## ced-6, PTB domain-containing adapter protein ced-6 in Drosophila melanogaster

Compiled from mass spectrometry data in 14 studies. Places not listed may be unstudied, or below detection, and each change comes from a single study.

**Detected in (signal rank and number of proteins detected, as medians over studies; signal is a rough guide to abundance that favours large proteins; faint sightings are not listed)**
- S2 cells (Drosophila melanogaster with Cricket paralysis virus): rank 780 of 1400 (1 study)
- prepupa: rank 1800 of 6900 (1 study)
- S2 cells: rank 830 of 1400 (1 study)
- preblastoderm embryo extract: rank 1100 of 2500 (1 study)
- head: rank 1900 of 5300 (3 studies, 1600 to 2300)
- S2R+ cells: rank 2200 of 4200 (1 study)
- whole body: rank 2500 of 4900 (2 studies, 1800 to 3100)
- larva: rank 2800 of 5100 (2 studies, 2700 to 2900)
- testis: rank 3000 of 5700 (1 study)

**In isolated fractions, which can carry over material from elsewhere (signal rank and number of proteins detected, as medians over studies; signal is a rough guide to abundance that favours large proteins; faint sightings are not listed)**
- L2-4 cells, final pellet: rank 570 of 3300 (1 study)
- S2 cells, lipid droplets: rank 940 of 4100 (1 study)

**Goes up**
- indirect flight muscles of adult Drosophila melanogaster; salm knockdown vs wild type: 1.9-fold (n=2)
- Drosophila S2R+ cells; Fl(2)d knockdown vs lacZ control knockdown: 1.6-fold (n=4)

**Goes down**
- whole third instar Drosophila melanogaster larvae; heterozygous dilp1 mutation vs mtDNA mutator alone: 1.6-fold (n=4)

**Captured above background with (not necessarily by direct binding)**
- NeutrAvidin pull-downs of biotinylated proteins from fat body of Drosophila melanogaster larvae 6 h after wing imaginal disc ablation; cytosolic V5-TurboID vs lacZ without TurboID: 9.3-fold (n=3)